# Gallus gallus XP_015136410.2, tripeptidyl-peptidase 1

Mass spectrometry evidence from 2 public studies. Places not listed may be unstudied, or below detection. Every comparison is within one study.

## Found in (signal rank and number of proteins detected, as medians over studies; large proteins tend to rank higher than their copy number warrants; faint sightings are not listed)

• DF-1 cells (Gallus gallus with Infectious bursal disease virus); no. 1100 of 2900 (1 study)
• DF-1 cells; no. 1200 of 2800 (1 study)
• upper beak epithelium; no. 940 of 1500 (1 study)